## Heterogeneous nuclear ribonucleoprotein L (Hnrnpl) in Mus musculus (entries 1 to 260 of 520)

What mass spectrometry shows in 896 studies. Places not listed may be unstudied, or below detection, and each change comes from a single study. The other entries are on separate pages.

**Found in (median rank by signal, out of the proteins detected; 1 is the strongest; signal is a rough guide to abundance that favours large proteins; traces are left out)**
- retinal progenitor cells | rank 27 of 4700 (1 study)
- round spermatids | rank 62 of 6100 (2 studies, 61 to 64)
- preMegE bone marrow progenitors | rank 53 of 4200 (1 study)
- forebrain excitatory neurons | rank 61 of 4700 (1 study)
- kidney medullary cells | rank 58 of 4200 (1 study)
- Th2 cells | rank 80 of 7200 (2 studies, 69 to 90)
- Hoxb8-FL cells | rank 48 of 2600 (1 study)
- naive CD8+ T cells | rank 67 of 4700 (2 studies, 60 to 74)
- cortical neurons (Mus musculus with West Nile virus) | rank 70 of 4800 (1 study)
- spleen B cells | rank 83 of 5900 (2 studies, 71 to 95)
- splenic marginal zone B cells | rank 77 of 4900 (1 study)
- marginal zone B cells | rank 78 of 4900 (1 study)
- cortical neurons | rank 80 of 4900 (9 studies, middle half 61 to 130)
- lymph node T cells | rank 96 of 7000 (1 study)
- induced regulatory T cells | rank 72 of 3800 (1 study)
- CD4+ T cells | rank 92 of 6100 (9 studies, middle half 75 to 140)
- embryo head | rank 100 of 7400 (1 study)
- mIMCD-3 cells | rank 84 of 5100 (2 studies, 78 to 91)
- blood progenitor cells | rank 110 of 8300 (1 study)
- preCFU-E bone marrow progenitors | rank 82 of 4400 (1 study)
- spermatocytes | rank 100 of 7000 (1 study)
- liver sinusoidal endothelial cells | rank 100 of 6500 (1 study)
- activated B cells | rank 120 of 7800 (2 studies, 70 to 170)
- AML cells | rank 100 of 5600 (1 study)
- ML-1 cells | rank 110 of 7000 (1 study)
- activated splenocytes | rank 100 of 5000 (1 study)
- fibroblasts | rank 120 of 6400 (2 studies, 80 to 150)
- lineage-negative bone marrow cells | rank 95 of 4000 (1 study)
- bone marrow monocytes | rank 97 of 4100 (1 study)
- B cells | rank 120 of 6000 (3 studies, 54 to 140)
- posterior presomitic mesoderm | rank 130 of 7400 (1 study)
- pancreatic cancer organoids | rank 110 of 5100 (1 study)
- Ba/F3 cells | rank 110 of 4900 (3 studies, 100 to 160)
- dentate gyrus granule cell layer | rank 97 of 3700 (1 study)
- bone marrow pro/pre-B cells | rank 100 of 4200 (1 study)
- glomerular endothelial cells | rank 100 of 4000 (1 study)
- spinal cord stem cell cultures | rank 110 of 4900 (1 study)
- head | rank 120 of 5800 (1 study)
- pre-B cells | rank 90 of 3000 (2 studies, 48 to 130)
- LSK hematopoietic stem and progenitor cells | rank 64 of 1500 (1 study)
- spleen T cells | rank 95 of 3300 (1 study)
- somites | rank 140 of 7500 (1 study)
- J774A.1 cells | rank 94 of 3200 (2 studies, 75 to 110)
- colon epithelium (Mus musculus with Citrobacter rodentium) | rank 130 of 6300 (1 study)
- anterior presomitic mesoderm | rank 140 of 7500 (1 study)
- cortical GFP-negative cells | rank 110 of 3900 (2 studies, 100 to 110)
- MutuDC cells | rank 140 of 6400 (1 study)
- B16 cells | rank 130 of 5600 (1 study)
- splenic CD4+ T cells | rank 73 of 1700 (1 study)
- cytotoxic T cells | rank 140 of 6600 (5 studies, 140 to 160)
- fetal liver HSPCs | rank 110 of 3800 (1 study)
- neocortex | rank 130 of 5100 (1 study)
- LLC cells | rank 140 of 5500 (1 study)
- neural retina | rank 150 of 6200 (2 studies, 110 to 180)
- rod photoreceptors | rank 61 of 1100 (1 study)
- CLU177 cells | rank 120 of 4100 (1 study)
- pancreatic cancer cells | rank 160 of 7100 (1 study)
- NSC-34 cells | rank 150 of 6300 (1 study)
- MEF cells | rank 140 of 5100 (1 study)
- hepatoma cells | rank 180 of 8600 (1 study)
- thymus | rank 170 of 7800 (3 studies, 140 to 200)
- CD8+ T cells | rank 160 of 6500 (15 studies, middle half 110 to 260)
- pancreatic epithelial cells | rank 150 of 5400 (1 study)
- primary myoblasts | rank 140 of 5000 (2 studies, 74 to 210)
- mesangial cells | rank 120 of 3500 (1 study)
- liver endothelial cells | rank 130 of 4100 (1 study)
- gastruloids | rank 140 of 5000 (1 study)
- ovary | rank 170 of 6900 (2 studies, 150 to 200)
- lung tumor | rank 150 of 5000 (2 studies, 75 to 220)
- naive CD4+ T cells | rank 130 of 3500 (4 studies, 61 to 280)
- LM3 cells | rank 160 of 5800 (1 study)
- spermatogonia | rank 170 of 5900 (2 studies, 120 to 220)
- hematopoietic stem cells | rank 86 of 1500 (3 studies, 45 to 190)
- primary neurons | rank 160 of 5000 (2 studies, 140 to 170)
- EpH4 cells | rank 94 of 1800 (1 study)
- hematopoietic progenitor cells | rank 180 of 6600 (1 study)
- lymph node fibroblastic reticular cells | rank 120 of 2800 (1 study)
- microglia | rank 170 of 5600 (10 studies, middle half 76 to 520)
- bone marrow inflammatory monocytes | rank 190 of 6700 (1 study)
- T cells | rank 170 of 5100 (4 studies, 91 to 260)
- intestinal organoids | rank 160 of 4600 (3 studies, 140 to 500)
- cone photoreceptors | rank 81 of 1100 (1 study)
- B16-F10 cells | rank 210 of 7400 (1 study)
- blood basophils | rank 150 of 3700 (1 study)
- NCU10K cells | rank 150 of 3600 (1 study)
- MH22a cells | rank 210 of 6300 (1 study)
- retina | rank 140 of 3100 (15 studies, middle half 120 to 300)
- pluripotent stem cells | rank 220 of 7000 (1 study)
- TtT/GF cells | rank 120 of 2000 (1 study)
- osteoclasts | rank 160 of 3400 (1 study)
- colon epithelial cells | rank 180 of 4700 (5 studies, 110 to 290)
- embryonic stem cells | rank 190 of 4900 (26 studies, middle half 150 to 290)
- natural killer cells | rank 180 of 4600 (2 studies, 96 to 270)
- cortical thymic epithelial cells | rank 150 of 2900 (1 study)
- T-cell blasts | rank 180 of 4100 (1 study)
- lung fibroblasts | rank 230 of 7100 (1 study)
- astrocytes | rank 230 of 6800 (2 studies, 180 to 280)
- muscle stem cells | rank 210 of 5900 (2 studies, 170 to 260)
- Y1 cells | rank 160 of 3400 (1 study)
- leukemia stem cells | rank 220 of 6100 (2 studies, 210 to 220)
- AML12 cells | rank 180 of 4100 (3 studies, 110 to 460)
- podocytes | rank 210 of 5500 (2 studies, 120 to 290)
- small cell lung cancer cells | rank 220 of 5700 (1 study)
- alveolar type 2 cells | rank 180 of 3700 (1 study)
- Neuro-2a cells | rank 210 of 5200 (4 studies, 77 to 680)
- hippocampal CA pyramidal cell layer | rank 180 of 3800 (1 study)
- MIN6 cells | rank 220 of 5600 (2 studies, 62 to 380)
- olfactory bulb | rank 180 of 3600 (3 studies, 150 to 950)
- Th17 cells | rank 200 of 4600 (2 studies, 160 to 230)
- spleen | rank 230 of 6100 (13 studies, middle half 180 to 290)
- activated CD4+ T cells | rank 200 of 4600 (2 studies, 150 to 260)
- peritoneal exudate cells | rank 200 of 4700 (1 study)
- neuroblastoma tumor | rank 270 of 8200 (2 studies, 240 to 300)
- cancer-associated fibroblasts | rank 220 of 5500 (1 study)
- BMA3.1A7 cells | rank 220 of 5500 (1 study)
- testis | rank 210 of 4800 (10 studies, middle half 130 to 360)
- inhibitory forebrain neurons | rank 190 of 3800 (1 study)
- spinal cord neural stem cells | rank 230 of 5400 (1 study)
- sublingual gland | rank 190 of 3900 (1 study)
- peritoneal mast cells | rank 220 of 4700 (1 study)
- intestinal epithelial cells | rank 280 of 7300 (1 study)
- muscle satellite cells | rank 170 of 2700 (1 study)
- IMG microglial cells | rank 290 of 7700 (2 studies, 220 to 360)
- tail tendon | rank 160 of 2300 (1 study)
- CGR8 cells | rank 260 of 6000 (1 study)
- γδT17 cells | rank 260 of 6100 (1 study)
- iKras PDAC cells | rank 240 of 5100 (1 study)
- glomeruli | rank 340 of 9700 (1 study)
- cardiac outflow tract | rank 270 of 6200 (1 study)
- neural progenitor cells | rank 170 of 2400 (3 studies, 95 to 180)
- blastocyst | rank 220 of 4200 (5 studies, 120 to 450)
- cortical astrocytes | rank 220 of 3900 (2 studies, 130 to 310)
- Hoxb8 progenitor cells | rank 250 of 4800 (1 study)
- macrophages | rank 270 of 5500 (2 studies, 210 to 340)
- cecum | rank 240 of 4200 (1 study)
- mast cells | rank 300 of 6600 (1 study)
- embryonic fibroblasts | rank 260 of 4800 (26 studies, middle half 200 to 370)
- prefrontal cortex | rank 280 of 5600 (4 studies, 220 to 350)
- mixed forebrain culture | rank 220 of 3300 (1 study)
- N9 microglia | rank 300 of 6300 (1 study)
- proximal colon | rank 300 of 5900 (1 study)
- C2C12 cells | rank 310 of 6100 (2 studies, 200 to 410)
- pericytes | rank 280 of 5000 (1 study)
- dorsal root ganglion macrophages | rank 170 of 1900 (1 study)
- CT26 cells | rank 180 of 2100 (1 study)
- cultured microglia | rank 340 of 7000 (1 study)
- skin fibroblasts | rank 300 of 5400 (1 study)
- activated T cells | rank 190 of 2300 (1 study)
- monocytic MDSCs | rank 180 of 1900 (1 study)
- RIL-175 cells | rank 180 of 1900 (1 study)
- lung tumor-derived cells | rank 170 of 1800 (1 study)
- cerebral microvessels | rank 200 of 2300 (1 study)
- cardiac endothelial cells | rank 190 of 2100 (1 study)
- neural stem cells | rank 250 of 3600 (4 studies, 50 to 540)
- pulmonary artery smooth muscle cells | rank 200 of 2200 (1 study)
- lung neutrophils | rank 260 of 4000 (2 studies, 210 to 320)
- dorsal root ganglion | rank 370 of 7900 (3 studies, 280 to 890)
- cortical cultures (Mus musculus with Human alphaherpesvirus 1) | rank 270 of 4100 (1 study)
- E0771 cells | rank 330 of 6000 (1 study)
- BV-2 cells | rank 330 of 6000 (5 studies, 34 to 440)
- NIH-3T3 cells | rank 290 of 4300 (9 studies, middle half 210 to 370)
- tenocytes | rank 350 of 6200 (1 study)
- distal colon | rank 340 of 6000 (1 study)
- J774A.1 cells (Mus musculus with Mycobacterium smegmatis) | rank 92 of 430 (1 study)
- forepaw | rank 260 of 3500 (1 study)
- brain endothelial cells | rank 250 of 3100 (7 studies, 140 to 620)
- mammary tumor cells | rank 240 of 2800 (2 studies, 130 to 360)
- large intestine | rank 400 of 7300 (1 study)
- peritoneal macrophages | rank 380 of 6800 (1 study)
- pancreatic beta cells | rank 240 of 2700 (2 studies, 74 to 410)
- RAW264.7 cells | rank 290 of 3800 (6 studies, 120 to 400)
- pancreatic islets | rank 350 of 5500 (7 studies, 210 to 570)
- cortical cultures | rank 250 of 2700 (2 studies, 190 to 310)
- Paneth cells | rank 330 of 4600 (1 study)
- heart endothelial cells | rank 140 of 820 (1 study)
- kidney glomerulus | rank 460 of 8800 (1 study)
- Hoxb8-derived neutrophils | rank 310 of 3900 (1 study)
- cochlea | rank 180 of 1300 (1 study)
- dendritic cells | rank 120 of 560 (1 study)
- circle of Willis | rank 310 of 4000 (1 study)
- spinal cord macrophages | rank 460 of 8400 (1 study)
- immortalized bone marrow-derived macrophages | rank 330 of 4400 (5 studies, 160 to 450)
- cerebral cortex | rank 340 of 4400 (16 studies, middle half 270 to 370)
- Paneth cells (Mus musculus with Salmonella enterica) | rank 340 of 4600 (1 study)
- colon crypt stem cells | rank 200 of 1600 (1 study)
- thalamus | rank 370 of 5200 (2 studies, 300 to 440)
- cerebellum | rank 310 of 3400 (13 studies, middle half 180 to 340)
- gastric epithelial cells | rank 350 of 4400 (1 study)
- blood myeloid cells | rank 410 of 6000 (1 study)
- calvarial osteoblasts | rank 370 of 4800 (1 study)
- Hepa 1-6 cells | rank 420 of 6100 (2 studies, 350 to 490)
- renal proximal tubule cells | rank 240 of 2000 (1 study)
- back skin | rank 330 of 3600 (1 study)
- colon | rank 320 of 3300 (12 studies, middle half 260 to 410)
- colon absorptive progenitor cells | rank 230 of 1600 (1 study)
- Pfa1 cells | rank 360 of 4100 (1 study)
- splenic red pulp macrophages | rank 460 of 6400 (1 study)
- bone marrow stromal cells | rank 160 of 800 (1 study)
- Hoxb8-derived macrophages | rank 420 of 5100 (2 studies, 360 to 470)
- reprogrammed hepatocytes | rank 360 of 3800 (1 study)
- preosteoclasts | rank 440 of 5600 (1 study)
- paw skin | rank 500 of 6900 (2 studies)
- forearm bone | rank 480 of 6400 (1 study)
- bone marrow neutrophils | rank 370 of 3700 (4 studies, 120 to 540)
- KP-1 cells | rank 370 of 3600 (1 study)
- lung | rank 440 of 5000 (22 studies, middle half 350 to 610)
- hepatocellular carcinoma tumor | rank 200 of 1100 (1 study)
- alveolar macrophages | rank 390 of 4000 (1 study)
- thoracic aorta | rank 410 of 4400 (2 studies, 290 to 540)
- bone marrow-derived dendritic cells | rank 340 of 2900 (2 studies, 230 to 440)
- lung endothelial cells | rank 190 of 900 (1 study)
- frontal cortex | rank 410 of 4200 (3 studies, 250 to 810)
- brain | rank 450 of 5000 (44 studies, middle half 310 to 620)
- lens | rank 350 of 3100 (2 studies, 230 to 470)
- bEnd.3 cells | rank 470 of 5300 (2 studies, 280 to 650)
- bone marrow-derived macrophages | rank 380 of 3600 (13 studies, middle half 280 to 530)
- 3T3-L1 adipocytes | rank 350 of 3000 (1 study)
- embryonic cerebral cortex | rank 510 of 6200 (2 studies, 370 to 650)
- glomerulus | rank 420 of 4200 (5 studies, 280 to 540)
- femur | rank 400 of 3700 (2 studies, 320 to 480)
- colon enterocytes | rank 250 of 1500 (1 study)
- sciatic nerve | rank 480 of 5500 (6 studies, 310 to 1100)
- intestinal dendritic cells | rank 160 of 580 (1 study)
- Pfa1 embryonic fibroblasts | rank 290 of 1900 (1 study)
- plantaris muscle | rank 110 of 300 (1 study)
- ileum (Mus musculus with Schistosoma mansoni) | rank 220 of 1100 (1 study)
- intestinal crypts | rank 430 of 4100 (1 study)
- skeletal muscle endothelial cells | rank 190 of 810 (1 study)
- stomach | rank 600 of 7700 (3 studies, 430 to 610)
- pelvis | rank 540 of 6100 (1 study)
- brainstem | rank 490 of 5000 (2 studies, 280 to 700)
- cortex | rank 350 of 2500 (5 studies, 350 to 3300)
- motor cortex | rank 320 of 2100 (1 study)
- hippocampal neurons | rank 600 of 7300 (2 studies, 490 to 720)
- suprachiasmatic nucleus | rank 280 of 1500 (1 study)
- lung adenocarcinoma cells | rank 540 of 5500 (1 study)
- small intestine epithelium | rank 480 of 4200 (2 studies, 270 to 680)
- striatum | rank 500 of 4700 (11 studies, middle half 420 to 660)
- bone marrow | rank 380 of 2600 (5 studies, 220 to 470)
- Renca cells | rank 220 of 920 (1 study)
- cortico-hippocampal neurons | rank 460 of 3800 (1 study)
- submandibular gland | rank 460 of 3900 (1 study)
- skin | rank 390 of 2600 (4 studies, 250 to 710)
- PMJ2-R cells | rank 140 of 370 (1 study)
- colon secretory progenitor cells | rank 260 of 1100 (1 study)
- bone marrow-derived dendritic cells (Mus musculus with Murine coronavirus) | rank 390 of 2600 (1 study)
- hippocampus | rank 500 of 4100 (46 studies, middle half 340 to 690)
- immortalized macrophages | rank 460 of 3400 (2 studies, 140 to 780)
- ileum | rank 320 of 1600 (3 studies, 210 to 440)
- cortical projection neurons | rank 300 of 1400 (1 study)
- colon tuft cells | rank 230 of 830 (1 study)
- jejunum | rank 550 of 4500 (4 studies, 280 to 1200)
- hypothalamus | rank 520 of 3900 (9 studies, middle half 360 to 750)
- mini-oocytes | rank 660 of 6000 (1 study)
- RAW264.7 cells (Mus musculus with Streptococcus suis) | rank 460 of 2800 (1 study)
- forebrain | rank 600 of 4700 (2 studies, 550 to 640)
- calvaria | rank 590 of 4600 (1 study)
- muscle | rank 520 of 3500 (2 studies, 480 to 560)
- gonadal white adipocytes | rank 780 of 7600 (1 study)
- prostate | rank 500 of 3100 (2 studies, 490 to 510)